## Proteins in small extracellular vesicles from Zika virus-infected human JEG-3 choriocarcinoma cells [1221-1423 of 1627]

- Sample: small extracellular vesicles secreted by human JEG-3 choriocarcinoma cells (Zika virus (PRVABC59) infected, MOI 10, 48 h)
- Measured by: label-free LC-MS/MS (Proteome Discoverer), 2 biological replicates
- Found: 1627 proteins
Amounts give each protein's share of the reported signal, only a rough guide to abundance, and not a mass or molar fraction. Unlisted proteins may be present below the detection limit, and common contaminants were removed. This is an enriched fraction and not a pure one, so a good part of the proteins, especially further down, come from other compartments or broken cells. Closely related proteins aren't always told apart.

{"rank": 1221, "gene_name": "CANT1", "protein": "Soluble calcium-activated nucleotidase 1", "abundance (ppm)": 28}
{"rank": 1222, "gene_name": "GLDC", "protein": "Glycine dehydrogenase (decarboxylating), mitochondrial", "abundance (ppm)": 28}
{"rank": 1223, "gene_name": "RECQL", "protein": "ATP-dependent DNA helicase Q1", "abundance (ppm)": 28}
{"rank": 1224, "gene_name": "SNRPF", "protein": "Small nuclear ribonucleoprotein F", "abundance (ppm)": 27}
{"rank": 1225, "gene_name": "KCTD12", "protein": "BTB/POZ domain-containing protein KCTD12", "abundance (ppm)": 27}
{"rank": 1226, "gene_name": "MCTS1", "protein": "Malignant T-cell-amplified sequence 1", "abundance (ppm)": 27}
{"rank": 1227, "gene_name": "CSDE1", "protein": "Cold shock domain-containing protein E1", "abundance (ppm)": 27}
{"rank": 1228, "gene_name": "RPL15", "protein": "Ribosomal protein L15", "abundance (ppm)": 27}
{"rank": 1229, "gene_name": "SPR", "protein": "Sepiapterin reductase", "abundance (ppm)": 27}
{"rank": 1230, "gene_name": "CFH", "protein": "Complement factor H", "abundance (ppm)": 27}
{"rank": 1231, "gene_name": "SOD1", "protein": "Superoxide dismutase [Cu-Zn]", "abundance (ppm)": 27}
{"rank": 1232, "gene_name": "OTUB1", "protein": "Ubiquitin thioesterase", "abundance (ppm)": 27}
{"rank": 1233, "gene_name": "SRP14", "protein": "Signal recognition particle 14 kDa protein", "abundance (ppm)": 27}
{"rank": 1234, "gene_name": "FARSA", "protein": "Phenylalanine--tRNA ligase alpha subunit", "abundance (ppm)": 27}
{"rank": 1235, "gene_name": "SNRPA1", "protein": "U2 small nuclear ribonucleoprotein A'", "abundance (ppm)": 26}
{"rank": 1236, "gene_name": "NFYC", "protein": "Nuclear transcription factor Y subunit gamma", "abundance (ppm)": 26}
{"rank": 1237, "gene_name": "B4E1Z4", "protein": "C3/C5 convertase", "abundance (ppm)": 26}
{"rank": 1238, "gene_name": "AFM", "protein": "Afamin", "abundance (ppm)": 26}
{"rank": 1239, "gene_name": "ASPSCR1", "protein": "Tether containing UBX domain for GLUT4", "abundance (ppm)": 26}
{"rank": 1240, "gene_name": "DCTD", "protein": "Deoxycytidylate deaminase", "abundance (ppm)": 26}
{"rank": 1241, "gene_name": "RAP1B", "protein": "Ras-related protein Rap-1b", "abundance (ppm)": 26}
{"rank": 1242, "gene_name": "DLGAP4", "protein": "Disks large-associated protein 4", "abundance (ppm)": 26}
{"rank": 1243, "gene_name": "TXNL1", "protein": "Thioredoxin-like protein 1", "abundance (ppm)": 26}
{"rank": 1244, "gene_name": "SH3PXD2B", "protein": "SH3 and PX domain-containing protein 2B", "abundance (ppm)": 26}
{"rank": 1245, "gene_name": "G3BP2", "protein": "Ras GTPase-activating protein-binding protein 2", "abundance (ppm)": 26}
{"rank": 1246, "gene_name": "XPO5", "protein": "Exportin-5", "abundance (ppm)": 26}
{"rank": 1247, "gene_name": "SMS", "protein": "Spermine synthase", "abundance (ppm)": 25}
{"rank": 1248, "gene_name": "POLR2D", "protein": "DNA-directed RNA polymerase II subunit RPB4", "abundance (ppm)": 25}
{"rank": 1249, "gene_name": "LIMK2", "protein": "LIM domain kinase 2", "abundance (ppm)": 25}
{"rank": 1250, "gene_name": "RPL14", "protein": "Large ribosomal subunit protein eL14", "abundance (ppm)": 25}
{"rank": 1251, "gene_name": "FAF1", "protein": "FAS-associated factor 1", "abundance (ppm)": 25}
{"rank": 1252, "gene_name": "DDX21", "protein": "Nucleolar RNA helicase 2", "abundance (ppm)": 25}
{"rank": 1253, "gene_name": "LYPD3", "protein": "Ly6/PLAUR domain-containing protein 3", "abundance (ppm)": 25}
{"rank": 1254, "gene_name": "SF3A2", "protein": "Splicing factor 3A subunit 2", "abundance (ppm)": 25}
{"rank": 1255, "gene_name": "CIAO1", "protein": "Probable cytosolic iron-sulfur protein assembly protein CIAO1", "abundance (ppm)": 25}
{"rank": 1256, "gene_name": "IGF2BP3", "protein": "Insulin-like growth factor 2 mRNA-binding protein 3", "abundance (ppm)": 25}
{"rank": 1257, "gene_name": "ARPC1B", "protein": "Actin-related protein 2/3 complex subunit 1B", "abundance (ppm)": 25}
{"rank": 1258, "gene_name": "CBX5", "protein": "Chromobox protein homolog 5", "abundance (ppm)": 24}
{"rank": 1259, "gene_name": "ZCCHC8", "protein": "Zinc finger CCHC domain-containing protein 8", "abundance (ppm)": 24}
{"rank": 1260, "gene_name": "NECTIN3", "protein": "Nectin-3", "abundance (ppm)": 24}
{"rank": 1261, "gene_name": "VDAC2", "protein": "Outer mitochondrial membrane protein porin 2", "abundance (ppm)": 24}
{"rank": 1262, "gene_name": "STK24", "protein": "Serine/threonine-protein kinase 24", "abundance (ppm)": 24}
{"rank": 1263, "gene_name": "SRSF3", "protein": "Serine/arginine-rich-splicing factor 3", "abundance (ppm)": 24}
{"rank": 1264, "gene_name": "PPAT", "protein": "Amidophosphoribosyltransferase", "abundance (ppm)": 24}
{"rank": 1265, "gene_name": "PEPD", "protein": "Xaa-Pro dipeptidase", "abundance (ppm)": 24}
{"rank": 1266, "gene_name": "MIX23", "protein": "Coiled-coil domain-containing protein 58", "abundance (ppm)": 24}
{"rank": 1267, "gene_name": "CSTB", "protein": "Cystatin-B", "abundance (ppm)": 24}
{"rank": 1268, "gene_name": "ADAM9", "protein": "Disintegrin and metalloproteinase domain-containing protein 9", "abundance (ppm)": 24}
{"rank": 1269, "gene_name": "MCM3", "protein": "DNA replication licensing factor MCM3", "abundance (ppm)": 24}
{"rank": 1270, "gene_name": "CYFIP1", "protein": "Cytoplasmic FMR1-interacting protein 1", "abundance (ppm)": 24}
{"rank": 1271, "gene_name": "ROBO1", "protein": "Roundabout homolog 1", "abundance (ppm)": 24}
{"rank": 1272, "gene_name": "GNAI1", "protein": "Guanine nucleotide-binding protein G(i) subunit alpha-1", "abundance (ppm)": 24}
{"rank": 1273, "gene_name": "CCDC124", "protein": "Coiled-coil domain-containing protein 124", "abundance (ppm)": 24}
{"rank": 1274, "gene_name": "TCEA1", "protein": "Transcription elongation factor", "abundance (ppm)": 23}
{"rank": 1275, "gene_name": "CCAR1", "protein": "Cell division cycle and apoptosis regulator protein 1", "abundance (ppm)": 23}
{"rank": 1276, "gene_name": "SMARCA2", "protein": "Probable global transcription activator SNF2L2", "abundance (ppm)": 23}
{"rank": 1277, "gene_name": "DNMT1", "protein": "DNA (cytosine-5)-methyltransferase", "abundance (ppm)": 23}
{"rank": 1278, "gene_name": "COL1A1", "protein": "Collagen alpha-1(I) chain", "abundance (ppm)": 23}
{"rank": 1279, "gene_name": "OSGEP", "protein": "tRNA N6-adenosine threonylcarbamoyltransferase", "abundance (ppm)": 23}
{"rank": 1280, "gene_name": "RPN2", "protein": "Dolichyl-diphosphooligosaccharide--protein glycosyltransferase subunit 2", "abundance (ppm)": 23}
{"rank": 1281, "gene_name": "DNMT3L", "protein": "DNA (cytosine-5)-methyltransferase 3-like", "abundance (ppm)": 23}
{"rank": 1282, "gene_name": "HGFAC", "protein": "Hepatocyte growth factor activator", "abundance (ppm)": 23}
{"rank": 1283, "gene_name": "PREP", "protein": "Prolyl endopeptidase", "abundance (ppm)": 23}
{"rank": 1284, "gene_name": "FBLN5", "protein": "Fibulin-5", "abundance (ppm)": 23}
{"rank": 1285, "gene_name": "ATP6V1C1", "protein": "V-type proton ATPase subunit C 1", "abundance (ppm)": 23}
{"rank": 1286, "gene_name": "VTA1", "protein": "Chromosome 6 open reading frame 55, isoform CRA_b", "abundance (ppm)": 23}
{"rank": 1287, "gene_name": "STXBP2", "protein": "Syntaxin-binding protein 2", "abundance (ppm)": 22}
{"rank": 1288, "gene_name": "CLTA", "protein": "Clathrin light chain A", "abundance (ppm)": 22}
{"rank": 1289, "gene_name": "ARFIP1", "protein": "Arfaptin-1", "abundance (ppm)": 22}
{"rank": 1290, "gene_name": "UBE2G1", "protein": "Ubiquitin-conjugating enzyme E2 G1", "abundance (ppm)": 22}
{"rank": 1291, "gene_name": "ATP6V1H", "protein": "V-type proton ATPase subunit H", "abundance (ppm)": 22}
{"rank": 1292, "gene_name": "LSR", "protein": "Lipolysis-stimulated lipoprotein receptor", "abundance (ppm)": 22}
{"rank": 1293, "gene_name": "AP1M1", "protein": "AP-1 complex subunit mu-1", "abundance (ppm)": 22}
{"rank": 1294, "gene_name": "NIF3L1", "protein": "NIF3-like protein 1", "abundance (ppm)": 22}
{"rank": 1295, "gene_name": "RPS19", "protein": "Small ribosomal subunit protein eS19", "abundance (ppm)": 22}
{"rank": 1296, "gene_name": "GALNT7", "protein": "N-acetylgalactosaminyltransferase 7", "abundance (ppm)": 22}
{"rank": 1297, "gene_name": "ATP1B3", "protein": "Sodium/potassium-transporting ATPase subunit beta-3", "abundance (ppm)": 22}
{"rank": 1298, "gene_name": "XRN2", "protein": "5'-3' exoribonuclease 2", "abundance (ppm)": 22}
{"rank": 1299, "gene_name": "GAPDHS", "protein": "Glyceraldehyde-3-phosphate dehydrogenase, testis-specific", "abundance (ppm)": 22}
{"rank": 1300, "gene_name": "NECTIN1", "protein": "Nectin-1", "abundance (ppm)": 22}
{"rank": 1301, "gene_name": "WDR5", "protein": "WD repeat-containing protein 5", "abundance (ppm)": 21}
{"rank": 1302, "gene_name": "RAB6A", "protein": "Ras-related protein Rab-6A", "abundance (ppm)": 21}
{"rank": 1303, "gene_name": "CHMP5", "protein": "Charged multivesicular body protein 5", "abundance (ppm)": 21}
{"rank": 1304, "gene_name": "SCP2", "protein": "Sterol carrier protein 2", "abundance (ppm)": 21}
{"rank": 1305, "gene_name": "SRP68", "protein": "Signal recognition particle subunit SRP68", "abundance (ppm)": 21}
{"rank": 1306, "gene_name": "MVB12A", "protein": "Multivesicular body subunit 12A", "abundance (ppm)": 21}
{"rank": 1307, "gene_name": "ILKAP", "protein": "Integrin-linked kinase-associated serine/threonine phosphatase 2C", "abundance (ppm)": 21}
{"rank": 1308, "gene_name": "GET3", "protein": "ATPase GET3", "abundance (ppm)": 21}
{"rank": 1309, "gene_name": "PBDC1", "protein": "Protein PBDC1", "abundance (ppm)": 21}
{"rank": 1310, "gene_name": "NUP153", "protein": "Nuclear pore complex protein Nup153", "abundance (ppm)": 21}
{"rank": 1311, "gene_name": "PURB", "protein": "Transcriptional regulator protein Pur-beta", "abundance (ppm)": 21}
{"rank": 1312, "gene_name": "LSM7", "protein": "U6 snRNA-associated Sm-like protein LSm7", "abundance (ppm)": 21}
{"rank": 1313, "gene_name": "GALK2", "protein": "N-acetylgalactosamine kinase", "abundance (ppm)": 21}
{"rank": 1314, "gene_name": "GGPS1", "protein": "Geranylgeranyl pyrophosphate synthase", "abundance (ppm)": 21}
{"rank": 1315, "gene_name": "EEF1E1-BLOC1S5", "protein": "EEF1E1-BLOC1S5 readthrough (NMD candidate)", "abundance (ppm)": 21}
{"rank": 1316, "gene_name": "WASF2", "protein": "Actin-binding protein WASF2", "abundance (ppm)": 21}
{"rank": 1317, "gene_name": "EFNB2", "protein": "Ephrin-B2", "abundance (ppm)": 21}
{"rank": 1318, "gene_name": "ATP6V1F", "protein": "V-type proton ATPase subunit F", "abundance (ppm)": 21}
{"rank": 1319, "gene_name": "ACSS2", "protein": "Acetyl-coenzyme A synthetase, cytoplasmic", "abundance (ppm)": 20}
{"rank": 1320, "gene_name": "SEMA5A", "protein": "Semaphorin-5A", "abundance (ppm)": 20}
{"rank": 1321, "gene_name": "CAD", "protein": "Multifunctional protein CAD", "abundance (ppm)": 20}
{"rank": 1322, "gene_name": "FTO", "protein": "Alpha-ketoglutarate-dependent dioxygenase FTO", "abundance (ppm)": 20}
{"rank": 1323, "gene_name": "HPCAL1", "protein": "Hippocalcin-like protein 1", "abundance (ppm)": 20}
{"rank": 1324, "gene_name": "NT5C", "protein": "5'(3')-deoxyribonucleotidase, cytosolic type", "abundance (ppm)": 20}
{"rank": 1325, "gene_name": "PPP2R5E", "protein": "Serine/threonine-protein phosphatase 2A 56 kDa regulatory subunit epsilon isoform", "abundance (ppm)": 20}
{"rank": 1326, "gene_name": "MAPK1", "protein": "Mitogen-activated protein kinase 1", "abundance (ppm)": 20}
{"rank": 1327, "gene_name": "RPS10", "protein": "Small ribosomal subunit protein eS10", "abundance (ppm)": 20}
{"rank": 1328, "gene_name": "HSPB8", "protein": "Heat shock protein beta-8", "abundance (ppm)": 20}
{"rank": 1329, "gene_name": "TLE1", "protein": "Transducin-like enhancer protein 1", "abundance (ppm)": 20}
{"rank": 1330, "gene_name": "SCPEP1", "protein": "Retinoid-inducible serine carboxypeptidase", "abundance (ppm)": 20}
{"rank": 1331, "gene_name": "MEMO1", "protein": "Protein MEMO1", "abundance (ppm)": 20}
{"rank": 1332, "gene_name": "RYBP", "protein": "RING1 and YY1-binding protein", "abundance (ppm)": 20}
{"rank": 1333, "gene_name": "NUP54", "protein": "Nucleoporin p54", "abundance (ppm)": 20}
{"rank": 1334, "gene_name": "PITHD1", "protein": "PITH domain-containing protein 1", "abundance (ppm)": 20}
{"rank": 1335, "gene_name": "MGAT1", "protein": "Alpha-1,3-mannosyl-glycoprotein 2-beta-N-acetylglucosaminyltransferase", "abundance (ppm)": 20}
{"rank": 1336, "gene_name": "ATP6V1B1", "protein": "Vacuolar proton pump subunit B", "abundance (ppm)": 20}
{"rank": 1337, "gene_name": "PHAX", "protein": "Phosphorylated adapter RNA export protein", "abundance (ppm)": 19}
{"rank": 1338, "gene_name": "IDE", "protein": "Insulin-degrading enzyme", "abundance (ppm)": 19}
{"rank": 1339, "gene_name": "DDX42", "protein": "ATP-dependent RNA helicase DDX42", "abundance (ppm)": 19}
{"rank": 1340, "gene_name": "UBE2R2", "protein": "Ubiquitin-conjugating enzyme E2 R2", "abundance (ppm)": 19}
{"rank": 1341, "gene_name": "COL6A1", "protein": "Collagen alpha-1(VI) chain", "abundance (ppm)": 19}
{"rank": 1342, "gene_name": "PCDHB2", "protein": "Protocadherin beta-2", "abundance (ppm)": 19}
{"rank": 1343, "gene_name": "CBFB", "protein": "Core-binding factor subunit beta", "abundance (ppm)": 19}
{"rank": 1344, "gene_name": "LSM6", "protein": "U6 snRNA-associated Sm-like protein LSm6", "abundance (ppm)": 19}
{"rank": 1345, "gene_name": "FAH", "protein": "Fumarylacetoacetase", "abundance (ppm)": 19}
{"rank": 1346, "gene_name": "CNN2", "protein": "Calponin", "abundance (ppm)": 19}
{"rank": 1347, "gene_name": "WTAP", "protein": "Pre-mRNA-splicing regulator WTAP", "abundance (ppm)": 19}
{"rank": 1348, "gene_name": "PDCD10", "protein": "Programmed cell death protein 10", "abundance (ppm)": 19}
{"rank": 1349, "gene_name": "ASF1A", "protein": "Histone chaperone ASF1A", "abundance (ppm)": 19}
{"rank": 1350, "gene_name": "ECI1", "protein": "Enoyl-CoA delta isomerase 1, mitochondrial", "abundance (ppm)": 19}
{"rank": 1351, "gene_name": "SIAE", "protein": "Sialate O-acetylesterase", "abundance (ppm)": 19}
{"rank": 1352, "gene_name": "FIP1L1", "protein": "Pre-mRNA 3'-end-processing factor FIP1", "abundance (ppm)": 19}
{"rank": 1353, "gene_name": "CBX1", "protein": "Chromobox protein homolog 1", "abundance (ppm)": 19}
{"rank": 1354, "gene_name": "ASS1", "protein": "Argininosuccinate synthase", "abundance (ppm)": 18}
{"rank": 1355, "gene_name": "SMU1", "protein": "WD40 repeat-containing protein SMU1", "abundance (ppm)": 18}
{"rank": 1356, "gene_name": "LSM8", "protein": "U6 snRNA-associated Sm-like protein LSm8", "abundance (ppm)": 18}
{"rank": 1357, "gene_name": "LIG1", "protein": "DNA ligase", "abundance (ppm)": 18}
{"rank": 1358, "gene_name": "RABGGTA", "protein": "Geranylgeranyl transferase type-2 subunit alpha", "abundance (ppm)": 18}
{"rank": 1359, "gene_name": "CPOX", "protein": "Oxygen-dependent coproporphyrinogen-III oxidase, mitochondrial", "abundance (ppm)": 18}
{"rank": 1360, "gene_name": "SEMA4B", "protein": "Semaphorin-4B", "abundance (ppm)": 18}
{"rank": 1361, "gene_name": "TRABD2A", "protein": "Metalloprotease TIKI1", "abundance (ppm)": 18}
{"rank": 1362, "gene_name": "TOMM70", "protein": "Mitochondrial import receptor subunit TOM70", "abundance (ppm)": 18}
{"rank": 1363, "gene_name": "DPP4", "protein": "Dipeptidyl peptidase 4", "abundance (ppm)": 18}
{"rank": 1364, "gene_name": "UBQLN2", "protein": "Ubiquilin-2", "abundance (ppm)": 18}
{"rank": 1365, "gene_name": "ACTR1B", "protein": "Beta-centractin", "abundance (ppm)": 18}
{"rank": 1366, "gene_name": "PHPT1", "protein": "14 kDa phosphohistidine phosphatase", "abundance (ppm)": 18}
{"rank": 1367, "gene_name": "UCHL3", "protein": "Ubiquitin carboxyl-terminal hydrolase isozyme L3", "abundance (ppm)": 18}
{"rank": 1368, "gene_name": "CSRP2", "protein": "Cysteine and glycine-rich protein 2", "abundance (ppm)": 17}
{"rank": 1369, "gene_name": "SRP72", "protein": "Signal recognition particle subunit SRP72", "abundance (ppm)": 17}
{"rank": 1370, "gene_name": "CTSH", "protein": "Pro-cathepsin H", "abundance (ppm)": 17}
{"rank": 1371, "gene_name": "RPL28", "protein": "60S ribosomal protein L28", "abundance (ppm)": 17}
{"rank": 1372, "gene_name": "MAPK9", "protein": "Mitogen-activated protein kinase 9", "abundance (ppm)": 17}
{"rank": 1373, "gene_name": "GNL1", "protein": "Guanine nucleotide-binding protein-like 1", "abundance (ppm)": 17}
{"rank": 1374, "gene_name": "QKI", "protein": "KH domain-containing RNA-binding protein QKI", "abundance (ppm)": 17}
{"rank": 1375, "gene_name": "A4GALT", "protein": "Lactosylceramide 4-alpha-galactosyltransferase", "abundance (ppm)": 17}
{"rank": 1376, "gene_name": "DTYMK", "protein": "Thymidylate kinase", "abundance (ppm)": 17}
{"rank": 1377, "gene_name": "TOP2A", "protein": "DNA topoisomerase 2-alpha", "abundance (ppm)": 17}
{"rank": 1378, "gene_name": "SEC22B", "protein": "Vesicle-trafficking protein SEC22b", "abundance (ppm)": 17}
{"rank": 1379, "gene_name": "DEK", "protein": "Protein DEK", "abundance (ppm)": 17}
{"rank": 1380, "gene_name": "PFDN4", "protein": "Prefoldin subunit 4", "abundance (ppm)": 17}
{"rank": 1381, "gene_name": "CNPY3", "protein": "Protein canopy homolog 3", "abundance (ppm)": 17}
{"rank": 1382, "gene_name": "RPL38", "protein": "Large ribosomal subunit protein eL38", "abundance (ppm)": 17}
{"rank": 1383, "gene_name": "B4GALT5", "protein": "Beta-1,4-galactosyltransferase 5", "abundance (ppm)": 17}
{"rank": 1384, "gene_name": "TSG101", "protein": "Tumor susceptibility gene 101 protein", "abundance (ppm)": 16}
{"rank": 1385, "gene_name": "IGSF8", "protein": "Immunoglobulin superfamily member 8", "abundance (ppm)": 16}
{"rank": 1386, "gene_name": "A0A3B3ISV5", "protein": "Leucine-rich repeat-containing protein 57", "abundance (ppm)": 16}
{"rank": 1387, "gene_name": "ATP6V1G1", "protein": "V-type proton ATPase subunit G 1", "abundance (ppm)": 16}
{"rank": 1388, "gene_name": "NENF", "protein": "Neudesin", "abundance (ppm)": 16}
{"rank": 1389, "gene_name": "NACA4P", "protein": "Putative nascent polypeptide-associated complex subunit alpha-like protein", "abundance (ppm)": 16}
{"rank": 1390, "gene_name": "GGA1", "protein": "ADP-ribosylation factor-binding protein GGA1", "abundance (ppm)": 16}
{"rank": 1391, "gene_name": "UBE2A", "protein": "Ubiquitin-conjugating enzyme E2 A", "abundance (ppm)": 16}
{"rank": 1392, "gene_name": "TIMP1", "protein": "Metalloproteinase inhibitor 1", "abundance (ppm)": 16}
{"rank": 1393, "gene_name": "CCDC9", "protein": "Coiled-coil domain-containing protein 9", "abundance (ppm)": 16}
{"rank": 1394, "gene_name": "FUT11", "protein": "GDP-fucose protein O-fucosyltransferase 4", "abundance (ppm)": 16}
{"rank": 1395, "gene_name": "PDGFA", "protein": "Platelet-derived growth factor subunit A", "abundance (ppm)": 16}
{"rank": 1396, "gene_name": "MPP1", "protein": "55 kDa erythrocyte membrane protein", "abundance (ppm)": 16}
{"rank": 1397, "gene_name": "TXN2", "protein": "Thioredoxin, mitochondrial", "abundance (ppm)": 16}
{"rank": 1398, "gene_name": "LIN28A", "protein": "Protein lin-28 homolog A", "abundance (ppm)": 16}
{"rank": 1399, "gene_name": "SRI", "protein": "Sorcin", "abundance (ppm)": 16}
{"rank": 1400, "gene_name": "ABCF1", "protein": "ATP-binding cassette sub-family F member 1", "abundance (ppm)": 16}
{"rank": 1401, "gene_name": "CSNK2B", "protein": "Casein kinase II subunit beta", "abundance (ppm)": 15}
{"rank": 1402, "gene_name": "UBLCP1", "protein": "Ubiquitin-like domain-containing CTD phosphatase 1", "abundance (ppm)": 15}
{"rank": 1403, "gene_name": "PPP6R3", "protein": "Serine/threonine-protein phosphatase 6 regulatory subunit 3", "abundance (ppm)": 15}
{"rank": 1404, "gene_name": "TRAPPC3", "protein": "Trafficking protein particle complex subunit 3", "abundance (ppm)": 15}
{"rank": 1405, "gene_name": "TENM3", "protein": "Teneurin-3", "abundance (ppm)": 15}
{"rank": 1406, "gene_name": "EPS15", "protein": "Epidermal growth factor receptor substrate 15", "abundance (ppm)": 15}
{"rank": 1407, "gene_name": "TTLL12", "protein": "Tubulin--tyrosine ligase-like protein 12", "abundance (ppm)": 15}
{"rank": 1408, "gene_name": "SLC38A10", "protein": "Putative sodium-coupled neutral amino acid transporter 10", "abundance (ppm)": 15}
{"rank": 1409, "gene_name": "PAPSS1", "protein": "Bifunctional 3'-phosphoadenosine 5'-phosphosulfate synthase 1", "abundance (ppm)": 15}
{"rank": 1410, "gene_name": "PLCG1", "protein": "1-phosphatidylinositol 4,5-bisphosphate phosphodiesterase gamma-1", "abundance (ppm)": 15}
{"rank": 1411, "gene_name": "ATP2B4", "protein": "Plasma membrane calcium-transporting ATPase 4", "abundance (ppm)": 15}
{"rank": 1412, "gene_name": "IGBP1", "protein": "Immunoglobulin-binding protein 1", "abundance (ppm)": 15}
{"rank": 1413, "gene_name": "CPNE1", "protein": "Copine-1", "abundance (ppm)": 15}
{"rank": 1414, "gene_name": "NUP62", "protein": "Nuclear pore glycoprotein p62", "abundance (ppm)": 15}
{"rank": 1415, "gene_name": "UBE2E1", "protein": "Ubiquitin-conjugating enzyme E2 E1", "abundance (ppm)": 14}
{"rank": 1416, "gene_name": "LAGE3", "protein": "EKC/KEOPS complex subunit LAGE3", "abundance (ppm)": 14}
{"rank": 1417, "gene_name": "PPM1A", "protein": "Protein phosphatase 1A", "abundance (ppm)": 14}
{"rank": 1418, "gene_name": "METAP2", "protein": "Methionine aminopeptidase 2", "abundance (ppm)": 14}
{"rank": 1419, "gene_name": "CA12", "protein": "Carbonic anhydrase", "abundance (ppm)": 14}
{"rank": 1420, "gene_name": "RAP1GDS1", "protein": "Rap1 GTPase-GDP dissociation stimulator 1", "abundance (ppm)": 14}
{"rank": 1421, "gene_name": "TKFC", "protein": "Triokinase/FMN cyclase", "abundance (ppm)": 14}
{"rank": 1422, "gene_name": "PROS1", "protein": "Vitamin K-dependent protein S", "abundance (ppm)": 14}
{"rank": 1423, "gene_name": "CHRAC1", "protein": "Chromatin accessibility complex protein 1", "abundance (ppm)": 14}